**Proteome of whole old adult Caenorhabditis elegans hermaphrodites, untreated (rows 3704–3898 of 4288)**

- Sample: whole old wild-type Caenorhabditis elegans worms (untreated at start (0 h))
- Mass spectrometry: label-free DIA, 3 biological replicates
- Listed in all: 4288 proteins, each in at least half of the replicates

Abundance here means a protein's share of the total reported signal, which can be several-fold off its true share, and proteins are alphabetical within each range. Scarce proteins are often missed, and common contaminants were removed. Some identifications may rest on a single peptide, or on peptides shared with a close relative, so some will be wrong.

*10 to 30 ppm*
gene	protein
CELE_Y116A8C.27	ATP synthase mitochondrial F1 complex assembly factor 2
CELE_Y45F3A.9	rRNA methyltransferase 1, mitochondrial
CELE_Y6E2A.4	SUN domain-containing protein
dph-6	Diphthine--ammonia ligase
flh-1	FLYWCH transcription factor 1
lsy-27	Zinc finger protein lsy-27
mei-1	Meiotic spindle formation protein mei-1
mrpl-30	39S ribosomal protein L30, mitochondrial
ndx-7	Putative nudix hydrolase 7
smu-1	Smu-1 suppressor of mec-8 and unc-52 protein
ymel-1	ATP-dependent zinc metalloprotease YME1 homolog
znf-598	RING-type E3 ubiquitin transferase

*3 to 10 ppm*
gene	protein_name
aagr-4	Glycoside hydrolase family 31 N-terminal domain-containing protein
aap-1	Phosphoinositide 3-kinase adapter subunit
acox-1.2	Acyl-coenzyme A oxidase acox-1.2
aipr-1	AIP/AIPL N-terminal FKBP-type PPIase domain-containing protein
algn-1	Chitobiosyldiphosphodolichol beta-mannosyltransferase
alh-11	Aldehyde dehydrogenase domain-containing protein
apc-17	Anaphase-promoting complex subunit 1
ari-1.1	E3 ubiquitin-protein ligase ari-1.1
asp-12	Peptidase A1 domain-containing protein
B0272.4	Uncharacterized protein B0272.4
brap-2	BRCA1-associated protein homolog 2
bud-13	BUD13 homolog
C09F5.1	BRICHOS domain-containing protein C09F5.1
C18A3.3	Probable rRNA-processing protein EBP2 homolog
C18C4.7	GRIP domain-containing protein
C18E9.9	MARVEL domain-containing protein
C24B5.4	DUF1907 domain-containing protein
C25A11.2	BTB domain-containing protein
C36B7.6	Cleft lip and palate transmembrane protein 1 homolog
C39E9.12	SAP domain-containing protein
cacn-1	Splicing factor Cactin
cat-4	GTP cyclohydrolase 1
cdc-48.3	ATPase family protein 2 homolog
cec-4	Chromo domain-containing protein cec-4
CELE_DY3.8	SWEET sugar transporter
CELE_F13D12.5	Transmembrane protein
CELE_F21C10.9	N-acetyltransferase domain-containing protein
CELE_F25E2.3	Acyl-CoA thioesterase II
CELE_F38B6.4	Trifunctional purine biosynthetic protein adenosine-3
CELE_F40G12.5	T20D4.11-like domain-containing protein
CELE_F53F8.5	SAM domain-containing protein
CELE_F54D11.4	
CELE_F56B3.4	RNA polymerase II-associated protein 1 N-terminal domain-containing protein
CELE_F56C9.10	BCAS3 WD40 domain-containing protein
CELE_F57G8.7	Conserved domain protein
CELE_K03B4.1	Seryl-tRNA synthetase
CELE_K05C4.5	WD_REPEATS_REGION domain-containing protein
CELE_K07A12.1	Nulp1-pending protein
CELE_M04C9.3	Pyroglutamyl-peptidase 1
CELE_R05H10.3	Dot/Icm T4SS effector
CELE_T02H6.1	WD_REPEATS_REGION domain-containing protein
CELE_T04F3.1	Aminotransferase class I/classII large domain-containing protein
CELE_T04F3.4	EF-hand domain-containing protein
CELE_T24A6.20	YitH/HolE acetyltransferase (GNAT) domain-containing protein
CELE_T24B8.4	Flocculation protein FLO11-like
CELE_T24C12.3	Carbohydrate kinase PfkB domain-containing protein
CELE_W09G3.7	Williams-Beuren syndrome chromosomal region 16 protein
CELE_W10G11.19	DUF4105 domain-containing protein
CELE_Y105E8A.2	Endoplasmic reticulum lectin 1
CELE_Y37E11AM.3	3-dehydrosphinganine reductase
CELE_Y39B6A.3	Iron-sulfur cluster assembly 1 homolog, mitochondrial
CELE_Y48A6B.7	CMP/dCMP-type deaminase domain-containing protein
CELE_Y48G10A.2	RING-type E3 ubiquitin transferase
CELE_Y49F6B.2	Fcf2 pre-rRNA processing C-terminal domain-containing protein
CELE_Y54G11A.9	FeS cluster biogenesis domain-containing protein
CELE_Y69A2AR.16	Exportin-4
CELE_ZC8.6	Phosphatidylinositol 4-kinase type 2
CELE_ZK856.16	Ovule protein
CELE_ZK909.6	Secreted phosphoprotein 24
cest-1.1	Carboxylic ester hydrolase
chin-1	Chimerin 2
chn-1	E3 ubiquitin-protein ligase CHIP
clec-209	C-type lectin domain-containing protein
clec-62	VWFA domain-containing protein
clpp-1	ATP-dependent Clp protease proteolytic subunit 1, mitochondrial
cnt-1	Arf-GAP with ANK repeat and PH domain-containing protein cnt-1
cpna-3	VWFA domain-containing protein
cpsf-1	Probable cleavage and polyadenylation specificity factor subunit 1
cpsf-3	Cleavage and polyadenylation specificity factor subunit 3
ctg-2	CRAL-TRIO domain-containing protein
cut-3	Cuticlin-3
cyn-16	Spliceosome-associated protein CWC27 homolog
cyp-14a5	CYtochrome P450 family
cyp-29a2	Cytochrome P450
cyp-34a9	CYtochrome P450 family
cyp-35c1	CYtochrome P450 family
dcr-1	Endoribonuclease dcr-1
ddx-46	RNA helicase
dhs-2	17-beta-hydroxysteroid dehydrogenase type 6
dhs-24	Retinol dehydrogenase 13
dhs-4	Short-chain dehydrogenase/reductase 3
dib-1	Thioredoxin-like protein
dnj-22	J domain-containing protein
dpy-28	Condensin complex subunit 1
dscc-1	Sister chromatid cohesion protein DCC1
eea-1	EEA1
EEED8.3	Uncharacterized protein EEED8.3
egas-4	EGF-like domain-containing protein
ekl-6	RTP1_C1 domain-containing protein
emg-1	Ribosomal RNA small subunit methyltransferase nep-1
eppl-1	Ethanolamine-phosphate phospho-lyase homolog 1
exoc-8	Exocyst component Exo84 C-terminal domain-containing protein
F25B5.6	Putative folylpolyglutamate synthase
F35C8.5	Cholesterol 25-hydroxylase-like protein
F54C8.1	Probable 3-hydroxyacyl-CoA dehydrogenase F54C8.1
F55F8.3	Periodic tryptophan protein 2 homolog
faah-3	Amidase domain-containing protein
far-7	Fatty Acid/Retinol binding protein
fat-1	Omega-3 fatty acid desaturase fat-1
fat-4	Delta(5) fatty acid desaturase fat-4
fat-5	Delta(9)-fatty-acid desaturase fat-5
fat-7	Delta(9)-fatty-acid desaturase fat-7
fis-2	FIS1-related protein fis-2
fre-1	NADPH-dependent diflavin oxidoreductase 1
frm-4	FERM domain-containing protein
gbf-1	Golgi-specific brefeldin A-resistance guanine nucleotide exchange factor 1 homolog
gex-3	Membrane-associated protein gex-3
him-6	RecQ-like DNA helicase blm-1
hpo-11	Protein kinase domain-containing protein
hpo-32	Remorin_C domain-containing protein
hpo-40	Hypersensitive to pore-forming toxin protein 40
hum-1	Unconventional myosin-Ie
ipla-3	phospholipase A2
lact-3	Beta-lactamase-related domain-containing protein
let-716	rRNA biogenesis protein RRP5
lgg-1	Protein lgg-1
lgg-3	Ubiquitin-like protein atg-12
lin-41	Protein lin-41
mau-2	Maternal uncoordinated protein 2
mdf-2	Mitotic spindle assembly checkpoint protein MAD2A
mdmh-35	Uncharacterized protein mdmh-35
mlt-3	SAM domain-containing protein
mob-4	MOB-like protein phocein
mog-4	Probable pre-mRNA-splicing factor ATP-dependent RNA helicase mog-4
mon-2	Monensin-resistant homolog 2
mpc-1	Probable mitochondrial pyruvate carrier 1
mre-11	Double-strand break repair protein mre-11
mrp-7	Multidrug resistance protein mrp-7
mrpl-11	Large ribosomal subunit protein uL11m
mrpl-28	Large ribosomal subunit protein bL28m
mrpl-45	Large ribosomal subunit protein mL45
mrpl-47	Large ribosomal subunit protein uL29m
mrps-25	Small ribosomal subunit protein mS25
mrps-27	Ig-like domain-containing protein
mrps-33	Small ribosomal subunit protein mS33
mspn-1	Mitochondrial sorting homolog
mtl-2	Metallothionein-2
mut-16	MUTator
mutd-1	Biogenesis of lysosome-related organelles complex 1 subunit 5
nkcc-1	Solute carrier family 12 member 1
nol-6	Nucleolar protein 6
orc-3	ORC_WH_C domain-containing protein
orc-5	Origin recognition complex subunit 5 C-terminal domain-containing protein
par-6	Partitioning defective protein 6
patr-1	Protein PAT1 homolog 1
pch-2	Putative pachytene checkpoint protein 2
pcp-4	Prolyl Carboxy Peptidase like
pes-7	Calponin-homology (CH) domain-containing protein
PRL-1	
ptr-21	SSD domain-containing protein
pus-1	Pseudouridylate synthase 1 homolog
rabn-5	FYVE-type domain-containing protein
rfc-1	Replication factor C subunit 1
rle-1	Regulation of longevity by E3 ubiquitin-protein ligase
row-1	C2H2-type domain-containing protein
rsd-2	RSD-2 domain-containing protein
sacy-1	RNA helicase
scpl-1	CTD small phosphatase-like protein 1
sec-16A.1	Protein transport protein sec-16A.1
sec-8	Exocyst complex component 4
serr-1	Serine racemase
sir-2.1	NAD-dependent protein deacetylase sir-2.1
skat-1	Probable amino acid transporter skat-1
skpo-3	peroxidase
smg-6	PIN domain-containing protein
sptl-3	Serine palmitoyltransferase 3
sqt-1	Cuticle collagen sqt-1
swan-1	WD_REPEATS_REGION domain-containing protein
syp-2	Biogenesis of lysosome-related organelles complex 1 subunit 1
T05G5.5	Uncharacterized protein T05G5.5
taf-12	Transcription initiation factor TFIID subunit 12
tag-281	Uncharacterized protein
tap-1	TGF-beta-activated kinase 1 and MAP3K7-binding protein 1
thoc-5	THO complex subunit 5
top-3b	DNA topoisomerase
trip-4	ASC-1
tsr-1	
ttc-7	Tetratricopeptide repeat protein 7 N-terminal domain-containing protein
usp-50	ubiquitinyl hydrolase 1
vps-28	Vacuolar protein sorting-associated protein 28 homolog
vps-33.1	Vacuolar protein sorting-associated protein 33A
xpb-1	General transcription and DNA repair factor IIH helicase/translocase subunit XPB
ZK370.4	Patatin-like phospholipase domain-containing protein ZK370.4